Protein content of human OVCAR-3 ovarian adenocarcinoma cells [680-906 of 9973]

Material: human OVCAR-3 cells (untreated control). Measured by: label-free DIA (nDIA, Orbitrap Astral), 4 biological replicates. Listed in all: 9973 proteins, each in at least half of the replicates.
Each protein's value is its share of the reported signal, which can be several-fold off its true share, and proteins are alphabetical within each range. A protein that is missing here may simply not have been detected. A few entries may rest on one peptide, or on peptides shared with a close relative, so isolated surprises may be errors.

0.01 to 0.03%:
symbol	protein
ABCE1	ATP-binding cassette sub-family E member 1
ACADVL	Very long-chain specific acyl-CoA dehydrogenase, mitochondrial
ACAT1	Acetyl-CoA acetyltransferase, mitochondrial
ACOT13	Acyl-coenzyme A thioesterase 13
ACTR3	Actin-related protein 3
AIFM1	Apoptosis-inducing factor 1, mitochondrial
AK1	Adenylate kinase isoenzyme 1
AKR1A1	Aldo-keto reductase family 1 member A1
ALDH18A1	Delta-1-pyrroline-5-carboxylate synthase
ALDH9A1	4-trimethylaminobutyraldehyde dehydrogenase
ANP32E	Acidic leucine-rich nuclear phosphoprotein 32 family member E
AP1B1	AP-1 complex subunit beta-1
APEH	Acylamino-acid-releasing enzyme
API5	Apoptosis inhibitor 5
ARCN1	Coatomer subunit delta
ARF6	ADP-ribosylation factor 6
ARHGAP1	Rho GTPase-activating protein 1
ARHGEF6	Rho guanine nucleotide exchange factor 6
ARL1	ADP-ribosylation factor-like protein 1
ARL3	ADP-ribosylation factor-like protein 3
ARPC1B	Actin-related protein 2/3 complex subunit 1B
ARPC5L	Actin-related protein 2/3 complex subunit 5-like protein
ASAH1	Acid ceramidase
ATP5F1E/ATP5F1EP2	ATP synthase F(1) complex subunit epsilon, mitochondrial
ATP5PD	ATP synthase peripheral stalk subunit d, mitochondrial
ATP6V1G1	V-type proton ATPase subunit G 1
BCLAF1	Bcl-2-associated transcription factor 1
BLMH	Bleomycin hydrolase
BLVRA	Biliverdin reductase A
BTF3	Transcription factor BTF3
BUB3	Mitotic checkpoint protein BUB3
CALR	Calreticulin
CALU	Calumenin
CAPNS1	Calpain small subunit 1
CAPNS2	Calpain small subunit 2
CBX3	Chromobox protein homolog 3
CCAR2	Cell cycle and apoptosis regulator protein 2
CEPT1	Choline/ethanolaminephosphotransferase 1
CHCHD3	MICOS complex subunit MIC19
CHMP4B	Charged multivesicular body protein 4b
CLNS1A	Methylosome subunit pICln
CMC2	COX assembly mitochondrial protein 2 homolog
CNDP2	Cytosolic non-specific dipeptidase
CNN3	Calponin-3
CNPY2	Protein canopy homolog 2
COPB2	Coatomer subunit beta'
COPZ1	Coatomer subunit zeta-1
CORO1B	Coronin-1B
COX7C	Cytochrome c oxidase subunit 7C, mitochondrial
CPNE1	Copine-1
CPNE3	Copine-3
CPNE5	Copine-5
CPSF6	Cleavage and polyadenylation specificity factor subunit 6
CRIP1	Cysteine-rich protein 1
CTNNB1	Catenin beta-1
CTTN	Src substrate cortactin
CYB5R3	NADH-cytochrome b5 reductase 3
DAD1	Dolichyl-diphosphooligosaccharide--protein glycosyltransferase subunit DAD1
DCTN2	Dynactin subunit 2
DDAH1	N(G),N(G)-dimethylarginine dimethylaminohydrolase 1
DDX17	Probable ATP-dependent RNA helicase DDX17
DDX3X	ATP-dependent RNA helicase DDX3X
DDX6	Probable ATP-dependent RNA helicase DDX6
DECR1	2,4-dienoyl-CoA reductase [(3E)-enoyl-CoA-producing], mitochondrial
DHCR24	Delta(24)-sterol reductase
DHRS7	Dehydrogenase/reductase SDR family member 7
DLD	Dihydrolipoyl dehydrogenase, mitochondrial
DNAJA1	DnaJ homolog subfamily A member 1
DNAJB11	DnaJ homolog subfamily B member 11
DNAJC9	DnaJ homolog subfamily C member 9
DPM1	Dolichol-phosphate mannosyltransferase subunit 1
DPM3	Dolichol-phosphate mannosyltransferase subunit 3
DTYMK	Thymidylate kinase
EBNA1BP2	Probable rRNA-processing protein EBP2
EIF2S2	Eukaryotic translation initiation factor 2 subunit 2
EIF3D	Eukaryotic translation initiation factor 3 subunit D
EIF3H	Eukaryotic translation initiation factor 3 subunit H
EIF3I	Eukaryotic translation initiation factor 3 subunit I
EIF3M	Eukaryotic translation initiation factor 3 subunit M
EIF4A3	Eukaryotic initiation factor 4A-III
EIF4G2	Eukaryotic translation initiation factor 4 gamma 2
ELOB	Elongin-B
EPS8L2	Epidermal growth factor receptor kinase substrate 8-like protein 2
ERO1A	ERO1-like protein alpha
ETF1	Eukaryotic peptide chain release factor subunit 1
ETFA	Electron transfer flavoprotein subunit alpha, mitochondrial
FARSA	Phenylalanine--tRNA ligase alpha subunit
FKBP1A	Peptidyl-prolyl cis-trans isomerase FKBP1A
FSCN1	Fascin
GIPC2	PDZ domain-containing protein GIPC2
GLOD4	Glyoxalase domain-containing protein 4
GNAI2	Guanine nucleotide-binding protein G(i) subunit alpha-2
GNG12	Guanine nucleotide-binding protein G(I)/G(S)/G(O) subunit gamma-12
GNPNAT1	Glucosamine 6-phosphate N-acetyltransferase
GSPT1	Eukaryotic peptide chain release factor GTP-binding subunit ERF3A
GTF2I	General transcription factor II-I
H1-0	Histone H1.0
H1-10	Histone H1.10
H2BC1	Histone H2B type 1-A
HDAC1	Histone deacetylase 1
HDGFL2	Hepatoma-derived growth factor-related protein 2
HEXB	Beta-hexosaminidase subunit beta
HINT1	Adenosine 5'-monophosphoramidase HINT1
HSD17B4	Peroxisomal multifunctional enzyme type 2
HYOU1	Hypoxia up-regulated protein 1
IDE	Insulin-degrading enzyme
IDH2	Isocitrate dehydrogenase [NADP], mitochondrial
IDI1	Isopentenyl-diphosphate Delta-isomerase 1
IGF2BP2	Insulin-like growth factor 2 mRNA-binding protein 2
IGF2BP3	Insulin-like growth factor 2 mRNA-binding protein 3
IMMT	MICOS complex subunit MIC60
JPT2	Jupiter microtubule associated homolog 2
KTN1	Kinectin
LARS1	Leucine--tRNA ligase, cytoplasmic
LMAN2	Vesicular integral-membrane protein VIP36
LSM2	U6 snRNA-associated Sm-like protein LSm2
MAGOHB	Protein mago nashi homolog 2
MAPK1	Mitogen-activated protein kinase 1
MCM2	DNA replication licensing factor MCM2
MCM4	DNA replication licensing factor MCM4
MKI67	Proliferation marker protein Ki-67
MRPS27	Small ribosomal subunit protein mS27
MT-ND2	NADH-ubiquinone oxidoreductase chain 2
MYBBP1A	Myb-binding protein 1A
NAMPT	Nicotinamide phosphoribosyltransferase
NANS	N-acetylneuraminate-9-phosphate synthase
NAT10	RNA cytidine acetyltransferase
NDUFA5	NADH dehydrogenase [ubiquinone] 1 alpha subcomplex subunit 5
NDUFB8	NADH dehydrogenase [ubiquinone] 1 beta subcomplex subunit 8, mitochondrial
NIBAN2	Protein Niban 2
NOP56	Nucleolar protein 56
NOP58	Nucleolar protein 58
NQO1	NAD(P)H dehydrogenase [quinone] 1
NTPCR	Cancer-related nucleoside-triphosphatase
NUDC	Nuclear migration protein nudC
NUDT5	ADP-sugar pyrophosphatase
OCIAD1	OCIA domain-containing protein 1
OXSR1	Serine/threonine-protein kinase OSR1
PADI1	Protein-arginine deiminase type-1
PAK1	Serine/threonine-protein kinase PAK 1
PCDHB2	Protocadherin beta-2
PCNP	PEST proteolytic signal-containing nuclear protein
PDCD6	Programmed cell death protein 6
PDHA1	Pyruvate dehydrogenase E1 component subunit alpha, somatic form, mitochondrial
PEBP1	Phosphatidylethanolamine-binding protein 1
PITPNB	Phosphatidylinositol transfer protein beta isoform
PLIN3	Perilipin-3
PMPCB	Mitochondrial-processing peptidase subunit beta
POR	NADPH--cytochrome P450 reductase
PPA2	Inorganic pyrophosphatase 2, mitochondrial
PPID	Peptidyl-prolyl cis-trans isomerase D
PPIH	Peptidyl-prolyl cis-trans isomerase H
PRDX2	Peroxiredoxin-2
PRDX4	Peroxiredoxin-4
PSIP1	PC4 and SFRS1-interacting protein
PSMA8	Proteasome subunit alpha-type 8
PSMB5	Proteasome subunit beta type-5
PSMB6	Proteasome subunit beta type-6
PSMB7	Proteasome subunit beta type-7
PSMD12	26S proteasome non-ATPase regulatory subunit 12
PSMD14	26S proteasome non-ATPase regulatory subunit 14
PSMD3	26S proteasome non-ATPase regulatory subunit 3
PSMD7	26S proteasome non-ATPase regulatory subunit 7
PSME3	Proteasome activator complex subunit 3
PSPH	Phosphoserine phosphatase
PTPA	Serine/threonine-protein phosphatase 2A activator
PTPN1	Tyrosine-protein phosphatase non-receptor type 1
PUF60	Poly(U)-binding-splicing factor PUF60
RAB3D	Ras-related protein Rab-3D
RAC1	Ras-related C3 botulinum toxin substrate 1
RBBP7	Histone-binding protein RBBP7
RBM14	RNA-binding protein 14
RCC2	Protein RCC2
RCN1	Reticulocalbin-1
RHEB	GTP-binding protein Rheb
RNPEP	Aminopeptidase B
RPL34	Large ribosomal subunit protein eL34
RTN3	Reticulon-3
RTRAF	RNA transcription, translation and transport factor protein
SEC11A	Signal peptidase complex catalytic subunit SEC11A
SEC31A	Protein transport protein Sec31A
SEC61A1	Protein transport protein Sec61 subunit alpha isoform 1
SEPTIN11	Septin-11
SEPTIN2	Septin-2
SEPTIN7	Septin-7
SET	Protein SET
SF3A1	Splicing factor 3A subunit 1
SH3BGRL3	SH3 domain-binding glutamic acid-rich-like protein 3
SLC1A5	Neutral amino acid transporter B(0)
SLC2A1	Solute carrier family 2, facilitated glucose transporter member 1
SNRPD2	Small nuclear ribonucleoprotein Sm D2
SNRPE	Small nuclear ribonucleoprotein E
SNRPGP15	Putative small nuclear ribonucleoprotein G-like protein 15
SRP14	Signal recognition particle 14 kDa protein
SRP9	Signal recognition particle 9 kDa protein
SRRM2	Serine/arginine repetitive matrix protein 2
SRSF10	Serine/arginine-rich splicing factor 10
SRSF4	Serine/arginine-rich splicing factor 4
SRSF6	Serine/arginine-rich splicing factor 6
SUPT16H	FACT complex subunit SPT16
SUPT4H1	Transcription elongation factor SPT4
SURF4	Surfeit locus protein 4
SYPL1	Synaptophysin-like protein 1
TARDBP	TAR DNA-binding protein 43
TCEA1	Transcription elongation factor A protein 1
TFG	Protein TFG
TMED7	Transmembrane emp24 domain-containing protein 7
TNPO1	Transportin-1
TOP2A	DNA topoisomerase 2-alpha
TSPAN13	Tetraspanin-13
TTC1	Tetratricopeptide repeat protein 1
TUBA3C/TUBA3D	Tubulin alpha-3C chain
TXNDC17	Thioredoxin domain-containing protein 17
TXNRD1	Thioredoxin reductase 1, cytoplasmic
U2AF1	Splicing factor U2AF 35 kDa subunit
U2SURP	U2 snRNP-associated SURP motif-containing protein
UBA2	SUMO-activating enzyme subunit 2
UBE2I	SUMO-conjugating enzyme UBC9
UBE2M	NEDD8-conjugating enzyme Ubc12
UQCRC2	Cytochrome b-c1 complex subunit 2, mitochondrial
UQCRQ	Cytochrome b-c1 complex subunit 8
USO1	General vesicular transport factor p115
USP5	Ubiquitin carboxyl-terminal hydrolase 5
VPS35	Vacuolar protein sorting-associated protein 35
XPO1	Exportin-1
XRN2	5'-3' exoribonuclease 2
ZNF207	BUB3-interacting and GLEBS motif-containing protein ZNF207